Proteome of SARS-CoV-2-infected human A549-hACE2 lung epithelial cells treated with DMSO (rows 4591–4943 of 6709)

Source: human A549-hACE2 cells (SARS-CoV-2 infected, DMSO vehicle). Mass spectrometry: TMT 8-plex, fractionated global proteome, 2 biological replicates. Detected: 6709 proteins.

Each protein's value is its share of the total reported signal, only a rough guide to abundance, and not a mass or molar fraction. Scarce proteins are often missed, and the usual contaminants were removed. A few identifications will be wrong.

rank	symbol	accession	share (ppm)
4591	MFGE8	Q08431	32
4592	OTUD4	Q01804	32
4593	HAUS5	O94927	32
4594	AGPAT5	Q9NUQ2	32
4595	PFDN4	Q9NQP4	32
4596	ERCC3	P19447	32
4597	C5orf22	Q49AR2	32
4598	GNG5	P63218	32
4599	POLR3E	Q9NVU0	32
4600	RNF123	Q5XPI4	32
4601	INIP	Q9NRY2	32
4602	XPR1	Q9UBH6	32
4603	SUPT4H1	P63272	32
4604	LGALS8	O00214	32
4605	SZRD1	Q7Z422	32
4606	OSTM1	Q86WC4	32
4607	CEP44	Q9C0F1	32
4608	DNAJC16	Q9Y2G8	32
4609	MLF2	Q15773	32
4610	CBL	P22681	32
4611	LAMTOR1	Q6IAA8	32
4612	MTIF3	Q9H2K0	32
4613	L3HYPDH	Q96EM0	32
4614	RPL37	P61927	32
4615	MAP1A	P78559	32
4616	ACOT8	O14734	32
4617	RTN1	Q16799	32
4618	AFF4	Q9UHB7	32
4619	GGA1	Q9UJY5	32
4620	C11orf68	Q9H3H3	31
4621	POLB	P06746	31
4622	RAI1	Q7Z5J4	31
4623	PEF1	Q9UBV8	31
4624	MACO1	Q8N5G2	31
4625	NKIRAS2	Q9NYR9	31
4626	GFER	P55789	31
4627	NOM1	Q5C9Z4	31
4628	EPB41	P11171	31
4629	UBL4A	P11441	31
4630	C19orf53	Q9UNZ5	31
4631	NECTIN3	Q9NQS3	31
4632	COPRS	Q9NQ92	31
4633	TPBG	Q13641	31
4634	GGA3	Q9NZ52	31
4635	ULK3	Q6PHR2	31
4636	PDE6D	O43924	31
4637	ANKZF1	Q9H8Y5	31
4638	DDA1	Q9BW61	31
4639	POLR1F	Q3B726	31
4640	CREG1	O75629	31
4641	MED12	Q93074	31
4642	TDP1	Q9NUW8	31
4643	CDH10	Q9Y6N8	31
4644	CWC15	Q9P013	31
4645	NDE1	Q9NXR1	31
4646	FARS2	O95363	31
4647	SDF2	Q99470	31
4648	CRBN	Q96SW2	31
4649	TFPI	P10646	31
4650	FAM169A	Q9Y6X4	31
4651	RFK	Q969G6	31
4652	CACNA2D1	P54289	31
4653	WAC	Q9BTA9	31
4654	NRBF2	Q96F24	31
4655	LENG1	Q96BZ8	31
4656	LRCH1	Q9Y2L9	31
4657	CBX1	P83916	31
4658	NELFCD	Q8IXH7	31
4659	XPNPEP3	Q9NQH7	31
4660	RABIF	P47224	31
4661	KIF16B	Q96L93	31
4662	SPAG1	Q07617	31
4663	GOSR2	O14653	31
4664	CDH17	Q12864	31
4665	TRABD	Q9H4I3	31
4666	ZNF687	Q8N1G0	31
4667	OXR1	Q8N573	31
4668	HDGFL3	Q9Y3E1	31
4669	REEP4	Q9H6H4	31
4670	CDIPT	O14735	31
4671	HAUS7	Q99871	31
4672	KIF20A	O95235	31
4673	GPRIN3	Q6ZVF9	31
4674	CENPH	Q9H3R5	31
4675	ASDURF	L0R819	31
4676	LRP11	Q86VZ4	30
4677	PIGO	Q8TEQ8	30
4678	DNASE2	O00115	30
4679	MARK3	P27448	30
4680	ACAD11	Q709F0	30
4681	INCENP	Q9NQS7	30
4682	TIMM8B	Q9Y5J9	30
4683	CCNB2	O95067	30
4684	LPCAT2	Q7L5N7	30
4685	SYF2	O95926	30
4686	RIC8B	Q9NVN3	30
4687	BUB1B	O60566	30
4688	TMCC1	O94876	30
4689	LRCH3	Q96II8	30
4690	PPP1R11	O60927	30
4691	SEMA4B	Q9NPR2	30
4692	GABARAP	O95166	30
4693	CALCOCO1	Q9P1Z2	30
4694	DHRS2	Q13268	30
4695	PYROXD1	Q8WU10	30
4696	SSNA1	O43805	30
4697	PNISR	Q8TF01	30
4698	HAUS3	Q68CZ6	30
4699	SNRPE	P62304	30
4700	COMMD2	Q86X83	30
4701	FER	P16591	30
4702	FIG4	Q92562	30
4703	TUT4	Q5TAX3	30
4704	KIAA1143	Q96AT1	30
4705	TUBB4A	P04350	30
4706	SOAT1	P35610	30
4707	GAMT	Q14353	30
4708	RPS19BP1	Q86WX3	30
4709	HMGN3	Q15651	30
4710	GPAT4	Q86UL3	30
4711	CNNM2	Q9H8M5	30
4712	FCF1	Q9Y324	30
4713	PSMB10	P40306	30
4714	BRI3BP	Q8WY22	30
4715	CUSTOS	Q96C57	30
4716	DHX32	Q7L7V1	30
4717	ADARB1	P78563	30
4718	RBIS	Q8N0T1	30
4719	TFE3	P19532	30
4720	CLDND1	D6RC11	30
4721	CXCL5	P42830	30
4722	MEF2D	Q14814	30
4723	TIMM10B	Q9Y5J6	30
4724	YTHDF1	Q9BYJ9	30
4725	PSMB9	P28065	30
4726	SFT2D3	Q587I9	30
4727	TRAPPC11	Q7Z392	30
4728	TRIM27	P14373	30
4729	SCML2	Q9UQR0	30
4730	KCTD9	Q7L273	30
4731	C19orf47	Q8N9M1	30
4732	YIPF3	Q9GZM5	30
4733	RELCH	Q9P260	30
4734	VEZT	Q9HBM0	30
4735	HTRA2	O43464	30
4736	CFH	P08603	30
4737	RNF34	Q969K3	30
4738	ISY1	Q9ULR0	30
4739	MED14	O60244	29
4740	LAMTOR3	Q9UHA4	29
4741	TRADD	Q15628	29
4742	MRPL21	Q7Z2W9	29
4743	ZC3HAV1L	Q96H79	29
4744	TRMT11	Q7Z4G4	29
4745	ACYP2	P14621	29
4746	TOR1A	O14656	29
4747	SELENOS	Q9BQE4	29
4748	MGLL	Q99685	29
4749	NMT2	O60551	29
4750	HLCS	P50747	29
4751	CENPI	Q92674	29
4752	CIR1	Q86X95	29
4753	RRP7A	Q9Y3A4	29
4754	FBXO21	O94952	29
4755	CDK16	Q00536	29
4756	PSMG4	Q5JS54	29
4757	MYO1D	O94832	29
4758	SUDS3	Q9H7L9	29
4759	CDC45	O75419	29
4760	IGFBP3	P17936	29
4761	WDR83	Q9BRX9	29
4762	PRUNE1	Q86TP1	29
4763	RRP36	Q96EU6	29
4764	SLC44A1	Q8WWI5	29
4765	MED20	Q9H944	29
4766	CTIF	O43310	29
4767	COX18	Q8N8Q8	29
4768	ARK2N	Q96B23	29
4769	NAT14	Q8WUY8	29
4770	PTPRK	Q15262	29
4771	AHCYL2	Q96HN2	29
4772	ARHGEF28	Q8N1W1	29
4773	UQCC6	Q69YU5	29
4774	MGRN1	O60291	29
4775	GDPGP1	Q6ZNW5	29
4776	LGALS3BP	Q08380	29
4777	EIF4ENIF1	Q9NRA8	29
4778	DYRK1A	Q13627	29
4779	STX17	P56962	29
4780	POLR2L	P62875	29
4781	CLASRP	Q8N2M8	29
4782	HEXIM2	Q96MH2	29
4783	TPRG1L	Q5T0D9	29
4784	NCALD	P61601	29
4785	EAPP	Q56P03	29
4786	TMEM245	Q9H330	28
4787	KATNAL1	Q9BW62	28
4788	GIGYF1	O75420	28
4789	TRAPPC6B	Q86SZ2	28
4790	BSDC1	Q9NW68	28
4791	ISOC2	Q96AB3	28
4792	GEMIN2	O14893	28
4793	FAS	P25445	28
4794	MED28	Q9H204	28
4795	MRPL55	Q7Z7F7	28
4796	KYAT1	Q16773	28
4797	SDHAF3	Q9NRP4	28
4798	NFKBIB	Q15653	28
4799	CHEK1	O14757	28
4800	TMEM126A	Q9H061	28
4801	CCDC186	Q7Z3E2	28
4802	MZT2B/MZT2A	Q6NZ67	28
4803	TRAPPC13	A5PLN9	28
4804	INPP5A	Q14642	28
4805	ANKMY2	Q8IV38	28
4806	HDAC7	Q8WUI4	28
4807	RALBP1	Q15311	28
4808	PIPSL	A2A3N6	28
4809	CASP2	P42575	28
4810	CBS	P35520	28
4811	TSPAN4	O14817	28
4812	TNIP1	Q15025	28
4813	CHMP4C	Q96CF2	28
4814	FBXO2	Q9UK22	28
4815	IRAK4	Q9NWZ3	28
4816	DOHH	Q9BU89	28
4817	RAB2B	Q8WUD1	28
4818	B3GLCT	Q6Y288	28
4819	CRIPT	Q9P021	28
4820	SGTB	Q96EQ0	28
4821	DMAC1	Q96GE9	28
4822	BLOC1S3	Q6QNY0	28
4823	TOM1L2	Q6ZVM7	28
4824	MICAL1	Q8TDZ2	28
4825	RSBN1L	Q6PCB5	28
4826	SMAD3	P84022	28
4827	PMM1	Q92871	28
4828	ZFYVE1	Q9HBF4	28
4829	ISG15	P05161	28
4830	TRAPPC9	Q96Q05	28
4831	YES1	P07947	28
4832	SAP130	Q9H0E3	28
4833	MEN1	O00255	28
4834	PRKD1	Q15139	28
4835	DEGS1	O15121	28
4836	ABHD17B	Q5VST6	28
4837	ERICH5	Q6P6B1	28
4838	ABI2	Q9NYB9	28
4839	DMXL1	Q9Y485	28
4840	TTC38	Q5R3I4	27
4841	COX15	Q7KZN9	27
4842	SYNJ2	O15056	27
4843	MRTFA	Q969V6	27
4844	RPP14	O95059	27
4845	DSCC1	Q9BVC3	27
4846	WWC3	Q9ULE0	27
4847	PLPP2	O43688	27
4848	GINS2	Q9Y248	27
4849	DIS3L	Q8TF46	27
4850	SYNGR3	O43761	27
4851	ZNF706	Q9Y5V0	27
4852	SPATA20	Q8TB22	27
4853	B3GALT6	Q96L58	27
4854	VARS2	Q5ST30	27
4855	VMP1	Q96GC9	27
4856	PKP4	Q99569	27
4857	FUCA2	Q9BTY2	27
4858	SLC38A10	Q9HBR0	27
4859	C19orf25	Q9UFG5	27
4860	FBXO6	Q9NRD1	27
4861	TSPAN3	O60637	27
4862	SLC29A1	Q99808	27
4863	PDCD2	Q16342	27
4864	BCL2L15	Q5TBC7	27
4865	SPTY2D1	Q68D10	27
4866	RAB5IF	Q9BUV8	27
4867	UBR3	Q6ZT12	27
4868	TIMM17A	Q99595	27
4869	WARS2	Q9UGM6	27
4870	WDR89	Q96FK6	27
4871	SLC35A4	L0R6Q1	27
4872	MARF1	Q9Y4F3	27
4873	PEX16	Q9Y5Y5	27
4874	PPP1R14A	Q96A00	27
4875	SCAMP4	Q969E2	27
4876	SMIM26	A0A096LP01	27
4877	BST1	Q10588	27
4878	METTL5	Q9NRN9	27
4879	MTFR1L	Q9H019	27
4880	ATL1	Q8WXF7	27
4881	CROCC	Q5TZA2	27
4882	DYNLL2	Q96FJ2	27
4883	RNF126	Q9BV68	27
4884	TSKU	Q8WUA8	27
4885	CHN1	P15882	27
4886	DAGLB	Q8NCG7	27
4887	ALAS1	P13196	27
4888	CDK13	Q14004	27
4889	ARRDC1	Q8N5I2	26
4890	FXYD2	P54710	26
4891	TRIM9	Q9C026	26
4892	TENT4B	Q8NDF8	26
4893	SCRN3	Q0VDG4	26
4894	PBX1/PBX2	P40424	26
4895	INTS12	Q96CB8	26
4896	CDC34	P49427	26
4897	CENPS	Q8N2Z9	26
4898	CYP1B1	Q16678	26
4899	PPP1R37	O75864	26
4900	MSRB3	Q8IXL7	26
4901	PRMT7	Q9NVM4	26
4902	LRP10	Q7Z4F1	26
4903	PARL	Q9H300	26
4904	SPAG5	Q96R06	26
4905	PARVB	Q9HBI1	26
4906	ZNF451	Q9Y4E5	26
4907	MRPL51	Q4U2R6	26
4908	ZNF574	Q6ZN55	26
4909	CACUL1	Q86Y37	26
4910	ENDOG	Q14249	26
4911	RAB29	O14966	26
4912	ZFAND6	Q6FIF0	26
4913	PRKD2	Q9BZL6	26
4914	OMA1	Q96E52	26
4915	RPIA	P49247	26
4916	CASP9	P55211	26
4917	LTBR	P36941	26
4918	TMEM223	A0PJW6	26
4919	DMAC2L	Q99766	26
4920	POP4	O95707	26
4921	PEG10	Q86TG7	26
4922	ALKBH6	Q3KRA9	26
4923	EDEM3	Q9BZQ6	26
4924	BPGM	P07738	26
4925	TMUB2	Q71RG4	26
4926	PUDP	Q08623	26
4927	PMF1	Q6P1K2	26
4928	RETREG2	Q8NC44	26
4929	FBXO30	Q8TB52	26
4930	TOB1	P50616	26
4931	MTX3	Q5HYI7	26
4932	RALGAPA2	Q2PPJ7	26
4933	RAD1	O60671	26
4934	MAZ	P56270	26
4935	B4GALT4	O60513	26
4936	DCAF11	Q8TEB1	26
4937	FBLL1	A6NHQ2	26
4938	AP4B1	Q9Y6B7	26
4939	EXT2	Q93063	26
4940	ZCCHC3	Q9NUD5	26
4941	CETN3	O15182	26
4942	LSM7	Q9UK45	26
4943	TSPAN15	O95858	26